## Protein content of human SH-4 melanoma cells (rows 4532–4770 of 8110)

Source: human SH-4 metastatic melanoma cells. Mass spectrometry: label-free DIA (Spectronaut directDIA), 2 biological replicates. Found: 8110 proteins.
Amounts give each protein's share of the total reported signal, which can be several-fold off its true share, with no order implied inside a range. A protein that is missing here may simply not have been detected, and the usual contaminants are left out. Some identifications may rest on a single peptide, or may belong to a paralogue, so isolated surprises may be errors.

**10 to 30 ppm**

• ABCC2
• ACAD10
• AFG2B
• AGO1
• AHCTF1
• ANAPC16
• ANAPC4
• ANAPC5
• ANKLE2
• APOL2
• ARAP3
• ARMT1
• ARRB1
• ARRB2
• ASCC1
• ATN1
• ATP6V0A2
• ATRX
• AURKB
• BLOC1S1
• BLOC1S2
• BNIP2
• BSCL2
• C1orf174
• CACUL1
• CANT1
• CARMIL1
• CASK
• CASKIN2
• CASP6
• CBS
• CCDC88A
• CD9
• CEP44
• CFDP1
• CHAC2
• CHCHD6
• CHML
• CHPT1
• CLDND1
• CLIC6
• CLPTM1L
• COG1
• COL1A1
• COX15
• CT45A8/CT45A9/CT45A2
• CTCF
• CTNNBIP1
• CUSTOS
• CXADR
• CYP20A1
• DAG1
• DDAH1
• DDX19B
• DESI1
• DHRS2
• DIPK1B
• DLC1
• DLGAP5
• DPH5
• DST
• DVL2
• EIF1AD
• EIF4EBP2
• ELP2
• ENDOG
• EOGT
• ERCC1
• EZH2
• FADS1
• FAM168A
• FAM89A
• FGD1
• FGD4
• FHIP2A
• FKBP7
• FNBP1
• FRYL
• GABPB1
• GATC
• GDF15
• GLCE
• GLMN
• GNB1L
• GNL3L
• GOPC
• GPATCH11
• GPR107
• GPR89A/GPR89B
• HDAC6
• HEATR5B
• HECTD1
• HERC5
• HIGD2A
• HMCES
• HPS6
• HTATIP2
• IBTK
• IMPACT
• INPP4A
• ITFG1
• JUP
• KATNA1
• KDM2A
• KIF1A
• KIF23
• KIF3B
• KIF4A
• KIRREL1
• LACTB
• LGALSL
• MAEA
• MALSU1
• MAN1B1
• MAPK1IP1L
• MAPKAPK3
• MBD1
• MBD2
• MBLAC2
• MED16
• MED20
• MED24
• MEF2C
• MFN1
• MIA
• MME
• MORF4L2
• MRPS12
• MTAP
• MTCL2
• MTIF3
• MTMR1
• NAA35
• NCOR1
• NDC1
• NECTIN2
• NFYC
• NIPBL
• NOM1
• NRP2
• NSL1
• NSUN6
• NT5C3B
• NUDT8
• NUMB
• NUP42
• ORC4
• OXNAD1
• PARG
• PAXBP1
• PAXIP1
• PBRM1
• PEX5
• PGGT1B
• PGPEP1
• PHKB
• PIGA
• PMF1
• PMS2
• PNPLA6
• POFUT2
• POLR3A
• PPAN
• PPIL2
• PRKD1
• PTAR1
• RABEP1
• RALGAPB
• RANBP10
• RAPGEF4
• RAPGEF6
• RAPH1
• RBBP6
• RELCH
• RGPD1/RGPD2
• RIN1
• RINT1
• RIOX2
• RNF5
• RRAS
• RWDD4
• SELENOO
• SEMA4C
• SHFL
• SLC25A19
• SLC26A2
• SLC29A1
• SLC35B3
• SLC44A1
• SLC52A2
• SMAD4
• SMPD4
• SOX5
• SPAG1
• STARD3NL
• STAT6
• SUZ12
• TAF9
• TBC1D5
• TCEAL3
• TEX30
• TFCP2
• THBS2
• THNSL1
• TIMM29
• TMEM101
• TMEM115
• TMEM120A
• TMEM9
• TNRC6B
• TOR3A
• TRA2A
• TRIM24
• TRIM26
• TRIM32
• TRIM65
• TTC7B
• TTI2
• TUSC2
• UACA
• UBAC1
• UNK
• UQCC3
• USE1
• USP34
• USP4
• USP53
• VAT1L
• VPS36
• VPS39
• WASF1
• WBP4
• WDR7
• YIF1A
• ZFYVE19
• ZMYM2
• ZNF593
• ZNF687
• ZWILCH